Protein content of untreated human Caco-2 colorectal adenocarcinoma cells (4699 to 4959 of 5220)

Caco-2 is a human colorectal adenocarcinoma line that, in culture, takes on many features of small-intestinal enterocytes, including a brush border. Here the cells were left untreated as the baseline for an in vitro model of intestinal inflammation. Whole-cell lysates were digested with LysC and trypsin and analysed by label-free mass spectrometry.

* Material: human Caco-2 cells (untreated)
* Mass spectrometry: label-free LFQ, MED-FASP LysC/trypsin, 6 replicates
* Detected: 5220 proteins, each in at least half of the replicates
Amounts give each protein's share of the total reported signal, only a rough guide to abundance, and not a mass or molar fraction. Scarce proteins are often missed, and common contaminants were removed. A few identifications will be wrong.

gene name,description,abundance (ppm),found in
AMBRA1,Activating molecule in BECN1-regulated autophagy protein 1,6.4,6/6
IRAK1,Interleukin-1 receptor-associated kinase 1,6.4,5/6
ZFYVE19,Abscission/NoCut checkpoint regulator,6.4,6/6
TREH,Trehalase,6.4,6/6
KNTC1,Kinetochore-associated protein 1,6.4,4/6
MAEA,E3 ubiquitin-protein transferase MAEA,6.4,6/6
H2AC6/H2AC25/H2AC4,Histone H2A type 1-C,6.4,6/6
UQCC4,Ubiquinol-cytochrome c reductase complex assembly factor 4,6.4,4/6
TLK2,Serine/threonine-protein kinase tousled-like 2,6.4,5/6
KIF23,Kinesin-like protein KIF23,6.4,6/6
SCAP,Sterol regulatory element-binding protein cleavage-activating protein,6.3,6/6
NMNAT3,Nicotinamide/nicotinic acid mononucleotide adenylyltransferase 3,6.3,6/6
NFRKB,Nuclear factor related to kappa-B-binding protein,6.3,5/6
GNPTG,N-acetylglucosamine-1-phosphotransferase subunit gamma,6.3,5/6
IGFBP2,Insulin-like growth factor-binding protein 2,6.3,6/6
FOXRED2,FAD-dependent oxidoreductase domain-containing protein 2,6.3,6/6
MCMBP,Mini-chromosome maintenance complex-binding protein,6.3,3/6
FOXK2,Forkhead box protein K2,6.3,6/6
FUNDC1,FUN14 domain-containing protein 1,6.3,6/6
SNX18,Sorting nexin-18,6.3,6/6
RNF31,E3 ubiquitin-protein ligase RNF31,6.3,4/6
TASP1,Threonine aspartase 1,6.2,5/6
SLC7A7,Y+L amino acid transporter 1,6.2,4/6
DNAJC19,Mitochondrial import inner membrane translocase subunit TIM14,6.2,4/6
PIP5K1C,Phosphatidylinositol 4-phosphate 5-kinase type-1 gamma,6.2,6/6
C17orf75,Protein Njmu-R1,6.2,6/6
MKLN1,Muskelin,6.2,6/6
SYNJ1,Synaptojanin-1,6.2,6/6
N4BP2,NEDD4-binding protein 2,6.2,6/6
KHDC4,KH homology domain-containing protein 4,6.1,6/6
YRDC,Threonylcarbamoyl-AMP synthase,6.1,4/6
GSTM2,Glutathione S-transferase Mu 2,6.1,6/6
FASTKD2,"FAST kinase domain-containing protein 2, mitochondrial",6.1,5/6
TAF8,Transcription initiation factor TFIID subunit 8,6.1,6/6
ZER1,Protein zer-1 homolog,6.1,6/6
ANXA1,Annexin A1,6.1,6/6
UBAC1,Ubiquitin-associated domain-containing protein 1,6.1,4/6
GCLM,Glutamate--cysteine ligase regulatory subunit,6.1,4/6
MRPL24,Large ribosomal subunit protein uL24m,6.1,3/6
CADM4,Cell adhesion molecule 4,6.1,5/6
P3H4,Endoplasmic reticulum protein SC65,6.1,6/6
TUBB1,Tubulin beta-1 chain,6,4/6
ZNRD2,Protein ZNRD2,6,5/6
MRPL58,Large ribosomal subunit protein mL62,6,4/6
AMFR,E3 ubiquitin-protein ligase AMFR,6,5/6
ARL8A,ADP-ribosylation factor-like protein 8A,6,3/6
DAGLB,Diacylglycerol lipase-beta,6,4/6
RBL2,Retinoblastoma-like protein 2,5.9,6/6
RASSF4,Ras association domain-containing protein 4,5.9,6/6
CTH,Cystathionine gamma-lyase,5.9,5/6
FAM83G,Protein FAM83G,5.9,5/6
TMEM192,Transmembrane protein 192,5.9,4/6
CCDC120,Coiled-coil domain-containing protein 120,5.9,5/6
SYNE1,Nesprin-1,5.9,5/6
RENBP,N-acylglucosamine 2-epimerase,5.9,6/6
RNF185,E3 ubiquitin-protein ligase RNF185,5.9,4/6
AGO1,Protein argonaute-1,5.9,5/6
LMF1,Lipase maturation factor 1,5.9,5/6
NAGPA,N-acetylglucosamine-1-phosphodiester alpha-N-acetylglucosaminidase,5.9,6/6
PTPN2,Tyrosine-protein phosphatase non-receptor type 2,5.9,6/6
SP2,Transcription factor Sp2,5.9,5/6
TMEM131,Transmembrane protein 131,5.9,4/6
COMMD2,COMM domain-containing protein 2,5.9,3/6
BRD7,Bromodomain-containing protein 7,5.8,3/6
USP11,Ubiquitin carboxyl-terminal hydrolase 11,5.8,5/6
SIL1,Nucleotide exchange factor SIL1,5.8,6/6
NOM1,Nucleolar MIF4G domain-containing protein 1,5.8,5/6
GTF2H2C/GTF2H2,General transcription factor IIH subunit 2-like protein,5.8,5/6
RINL,Ras and Rab interactor-like protein,5.8,5/6
PHRF1,PHD and RING finger domain-containing protein 1,5.8,6/6
CHEK2,Serine/threonine-protein kinase Chk2,5.8,5/6
NFXL1,NF-X1-type zinc finger protein NFXL1,5.8,4/6
AKAP10,"A-kinase anchor protein 10, mitochondrial",5.8,4/6
KYAT1,Kynurenine--oxoglutarate transaminase 1,5.8,3/6
CRYBG1,Beta/gamma crystallin domain-containing protein 1,5.8,6/6
ARHGAP42,Rho GTPase-activating protein 42,5.7,6/6
RNF5,E3 ubiquitin-protein ligase RNF5,5.7,6/6
SH3PXD2B,SH3 and PX domain-containing protein 2B,5.7,3/6
ZNF622,Cytoplasmic 60S subunit biogenesis factor ZNF622,5.7,4/6
PAN2,PAN2-PAN3 deadenylation complex catalytic subunit PAN2,5.7,4/6
KMT2B,Histone-lysine N-methyltransferase 2B,5.7,6/6
MVB12B,Multivesicular body subunit 12B,5.7,4/6
PMM1,Phosphomannomutase 1,5.7,6/6
REPIN1,DNA-binding protein REPIN1,5.7,5/6
AFG1L,AFG1-like ATPase,5.7,4/6
HOGA1,"4-hydroxy-2-oxoglutarate aldolase, mitochondrial",5.7,3/6
NOSIP,Nitric oxide synthase-interacting protein,5.7,5/6
TMA16,Translation machinery-associated protein 16,5.7,3/6
MRGBP,MRG/MORF4L-binding protein,5.7,3/6
COA5,Cytochrome c oxidase assembly factor 5,5.7,6/6
UBE2G1,Ubiquitin-conjugating enzyme E2 G1,5.7,4/6
GCAT,"2-amino-3-ketobutyrate coenzyme A ligase, mitochondrial",5.6,3/6
XPNPEP3,Xaa-Pro aminopeptidase 3,5.6,4/6
NOB1,RNA-binding protein NOB1,5.6,5/6
RAP1GDS1,Rap1 GTPase-GDP dissociation stimulator 1,5.6,4/6
ZFYVE1,Zinc finger FYVE domain-containing protein 1,5.6,6/6
RANBP9,Ran-binding protein 9,5.6,6/6
GRPEL2,"GrpE protein homolog 2, mitochondrial",5.6,6/6
PDE3B,"cGMP-inhibited 3',5'-cyclic phosphodiesterase 3B",5.6,6/6
EXOC6B,Exocyst complex component 6B,5.6,4/6
EMC3,ER membrane protein complex subunit 3,5.5,4/6
SPAG1,Sperm-associated antigen 1,5.5,5/6
UCK1,Uridine-cytidine kinase 1,5.5,4/6
PPM1B,Protein phosphatase 1B,5.5,4/6
SLC5A6,Sodium-dependent multivitamin transporter,5.5,6/6
LTV1,Protein LTV1 homolog,5.5,5/6
EXOSC8,Exosome complex component RRP43,5.5,4/6
RNF181,E3 ubiquitin-protein ligase RNF181,5.5,4/6
RINT1,RAD50-interacting protein 1,5.5,4/6
PRRC2B,Protein PRRC2B,5.4,6/6
KCT2,Keratinocyte-associated transmembrane protein 2,5.4,4/6
TMUB1,Transmembrane and ubiquitin-like domain-containing protein 1,5.4,3/6
DNMBP,Dynamin-binding protein,5.4,5/6
TRIM21,E3 ubiquitin-protein ligase TRIM21,5.4,4/6
ARHGAP5,Rho GTPase-activating protein 5,5.4,6/6
DIS3L,DIS3-like exonuclease 1,5.4,4/6
TRMT5,tRNA (guanine(37)-N(1))-methyltransferase,5.3,6/6
AAGAB,Alpha- and gamma-adaptin-binding protein p34,5.3,4/6
MBLAC2,Acyl-coenzyme A thioesterase MBLAC2,5.3,6/6
MNAT1,CDK-activating kinase assembly factor MAT1,5.3,5/6
SMPD1,Sphingomyelin phosphodiesterase,5.3,6/6
M0R2C6,serine--tRNA ligase,5.3,5/6
KANK1,KN motif and ankyrin repeat domain-containing protein 1,5.3,5/6
MBTPS1,Membrane-bound transcription factor site-1 protease,5.3,6/6
SIK2,Serine/threonine-protein kinase SIK2,5.3,6/6
RABEPK,Rab9 effector protein with kelch motifs,5.3,5/6
ZFPM1,Zinc finger protein ZFPM1,5.3,6/6
RMND5A,E3 ubiquitin-protein transferase RMND5A,5.3,5/6
CLEC3B,Tetranectin,5.2,6/6
PANK1,Pantothenate kinase 1,5.2,6/6
SERINC3,Serine incorporator 3,5.2,5/6
CASC3,Protein CASC3,5.2,6/6
CTSL,Procathepsin L,5.2,6/6
KIF16B,Kinesin-like protein KIF16B,5.2,5/6
UNG,Uracil-DNA glycosylase,5.2,4/6
CRIP2,Cysteine-rich protein 2,5.2,5/6
INTS10,Integrator complex subunit 10,5.2,5/6
SRCAP,Helicase SRCAP,5.2,5/6
SDE2,Splicing regulator SDE2,5.2,4/6
FOXO3,Forkhead box protein O3,5.1,6/6
SETDB1,Histone-lysine N-methyltransferase SETDB1,5.1,6/6
TLCD2,TLC domain-containing protein 2,5.1,5/6
PCLAF,PCNA-associated factor,5.1,3/6
ATXN3,Ataxin-3,5.1,4/6
TNIP1,TNFAIP3-interacting protein 1,5.1,6/6
SP6,Transcription factor Sp6,5.1,4/6
RAB20,Ras-related protein Rab-20,5.1,4/6
CLCN5/CLCN4,H(+)/Cl(-) exchange transporter 5,5.1,4/6
APBA3,Amyloid-beta A4 precursor protein-binding family A member 3,5.1,6/6
IL18,Interleukin-18,5.1,4/6
TRAPPC8,Trafficking protein particle complex subunit 8,5,4/6
MT-CO3,Cytochrome c oxidase subunit 3,5,6/6
FIG4,Polyphosphoinositide phosphatase,5,5/6
DIS3L2,DIS3-like exonuclease 2,5,3/6
RPIA,Ribose-5-phosphate isomerase,5,3/6
GUCD1,Protein GUCD1,5,5/6
ORC3,Origin recognition complex subunit 3,5,3/6
PREPL,Prolyl endopeptidase-like,5,5/6
CASKIN1,Caskin-1,5,4/6
SMARCC1,SWI/SNF complex subunit SMARCC1,5,5/6
MLLT1,Protein ENL,5,6/6
TMEM92,Transmembrane protein 92,5,5/6
TAP2,Antigen peptide transporter 2,4.9,6/6
PRKCA,Protein kinase C alpha type,4.9,6/6
KLHDC4,Kelch domain-containing protein 4,4.9,6/6
CTU1,Cytoplasmic tRNA 2-thiolation protein 1,4.9,6/6
NCAPG,Condensin complex subunit 3,4.9,3/6
SRFBP1,Serum response factor-binding protein 1,4.9,4/6
RTN4IP1,"NAD(P)H oxidoreductase RTN4IP1, mitochondrial",4.8,3/6
ASCC2,Activating signal cointegrator 1 complex subunit 2,4.8,3/6
EHMT2,Histone-lysine N-methyltransferase EHMT2,4.8,3/6
USP4,Ubiquitin carboxyl-terminal hydrolase 4,4.8,5/6
DHX57,Putative ATP-dependent RNA helicase DHX57,4.8,4/6
TRAF4,TNF receptor-associated factor 4,4.8,5/6
MALSU1,Mitochondrial assembly of ribosomal large subunit protein 1,4.8,6/6
GABPA,GA-binding protein alpha chain,4.8,3/6
USP34,Ubiquitin carboxyl-terminal hydrolase 34,4.8,4/6
PPIC,Peptidyl-prolyl cis-trans isomerase C,4.8,4/6
SLC6A6,Sodium- and chloride-dependent taurine transporter,4.7,6/6
TTC19,"Tetratricopeptide repeat protein 19, mitochondrial",4.7,4/6
HUS1,Checkpoint protein HUS1,4.7,4/6
SPIN1/SPIN3,Spindlin-1,4.7,5/6
XPC,DNA repair protein complementing XP-C cells,4.7,4/6
PDZD8,PDZ domain-containing protein 8,4.7,5/6
AMOTL1,Angiomotin-like protein 1,4.7,5/6
SAMD4B,Protein Smaug homolog 2,4.6,4/6
ABITRAM,Protein Abitram,4.6,4/6
BRMS1L,Breast cancer metastasis-suppressor 1-like protein,4.6,6/6
KNOP1,Lysine-rich nucleolar protein 1,4.6,5/6
UNC13B,Protein unc-13 homolog B,4.6,6/6
LPCAT4,Lysophospholipid acyltransferase LPCAT4,4.6,5/6
EXOSC7,Exosome complex component RRP42,4.6,3/6
SYS1,Protein SYS1 homolog,4.6,3/6
LIG1,DNA ligase 1,4.6,6/6
MSH3,DNA mismatch repair protein Msh3,4.6,6/6
GDF15,Growth/differentiation factor 15,4.6,5/6
YPEL5,Protein yippee-like 5,4.5,4/6
AATK,Serine/threonine-protein kinase LMTK1,4.5,4/6
SLC12A6,Solute carrier family 12 member 6,4.5,4/6
BAIAP2L1,BAR/IMD domain-containing adapter protein 2-like 1,4.5,6/6
AP5B1,AP-5 complex subunit beta-1,4.5,4/6
GPR180,Integral membrane protein GPR180,4.5,6/6
MPLKIP,M-phase-specific PLK1-interacting protein,4.5,3/6
KCNAB2,Voltage-gated potassium channel subunit beta-2,4.4,3/6
NBR1,Next to BRCA1 gene 1 protein,4.4,4/6
JADE2,E3 ubiquitin-protein ligase Jade-2,4.4,5/6
LAMA3,Laminin subunit alpha-3,4.4,3/6
OSBPL1A,Oxysterol-binding protein-related protein 1,4.4,4/6
RUSC1,AP-4 complex accessory subunit RUSC1,4.4,6/6
KLF5,Krueppel-like factor 5,4.4,5/6
DNTTIP2,Deoxynucleotidyltransferase terminal-interacting protein 2,4.4,5/6
IKBKB,Inhibitor of nuclear factor kappa-B kinase subunit beta,4.4,5/6
PON1,Serum paraoxonase/arylesterase 1,4.3,5/6
BLTP3B,Bridge-like lipid transfer protein family member 3B,4.3,3/6
DR1,Protein Dr1,4.3,3/6
TRAPPC12,Trafficking protein particle complex subunit 12,4.3,5/6
SNX33,Sorting nexin-33,4.3,4/6
UBE2H,Ubiquitin-conjugating enzyme E2 H,4.3,4/6
GPN2,GPN-loop GTPase 2,4.3,6/6
VPS37A,Vacuolar protein sorting-associated protein 37A,4.3,6/6
TAF6L,TAF6-like RNA polymerase II p300/CBP-associated factor-associated factor 65 kDa subunit 6L,4.3,3/6
TP53BP2,Apoptosis-stimulating of p53 protein 2,4.3,3/6
FABP2,"Fatty acid-binding protein, intestinal",4.3,3/6
AMOTL2,Angiomotin-like protein 2,4.2,3/6
KDELR3,ER lumen protein-retaining receptor 3,4.2,3/6
TXNDC15,Thioredoxin domain-containing protein 15,4.2,6/6
CRBN,Protein cereblon,4.2,3/6
RPE/RPEL1,Ribulose-phosphate 3-epimerase,4.2,4/6
OXR1,Oxidation resistance protein 1,4.2,4/6
WDR24,GATOR2 complex protein WDR24,4.2,4/6
YES1,Tyrosine-protein kinase Yes,4.2,3/6
TRIM32,E3 ubiquitin-protein ligase TRIM32,4.2,3/6
RIMOC1,RAB7A-interacting MON1-CCZ1 complex subunit 1,4.2,5/6
PRPF39,Pre-mRNA-processing factor 39,4.2,4/6
KYNU,Kynureninase,4.2,5/6
NES,Nestin,4.2,4/6
MTX3,Metaxin-3,4.2,3/6
TMEM168,Transmembrane protein 168,4.1,4/6
BLTP2,Bridge-like lipid transfer protein family member 2,4.1,4/6
PRTFDC1,Phosphoribosyltransferase domain-containing protein 1,4.1,4/6
PHF23,PHD finger protein 23,4.1,4/6
MAP7D1,MAP7 domain-containing protein 1,4.1,4/6
ZNF574,Zinc finger protein 574,4.1,6/6
MT-CYB,Cytochrome b,4.1,3/6
MAPKAPK3,MAP kinase-activated protein kinase 3,4.1,5/6
LRP10,Low-density lipoprotein receptor-related protein 10,4.1,5/6
SMYD3,Histone-lysine N-methyltransferase SMYD3,4.1,4/6
PRR36,Proline-rich protein 36,4.1,4/6
C11orf52,Uncharacterized protein C11orf52,4.1,3/6
PTPRA,Receptor-type tyrosine-protein phosphatase alpha,4.1,6/6
BTNL8,Butyrophilin-like protein 8,4.1,6/6
USP36,Ubiquitin carboxyl-terminal hydrolase 36,4.1,4/6
ZNHIT2,Zinc finger HIT domain-containing protein 2,4.1,6/6
DHX35,Probable ATP-dependent RNA helicase DHX35,4,6/6
OTUD7B,OTU domain-containing protein 7B,4,5/6
GATC,"Glutamyl-tRNA(Gln) amidotransferase subunit C, mitochondrial",4,4/6
TIMM10B,Mitochondrial import inner membrane translocase subunit Tim10 B,4,3/6
PIP4K2A,Phosphatidylinositol 5-phosphate 4-kinase type-2 alpha,4,4/6
STK3,Serine/threonine-protein kinase 3,4,4/6
IGFBP4,Insulin-like growth factor-binding protein 4,4,3/6
APBB1,Amyloid beta precursor protein binding family B member 1,4,4/6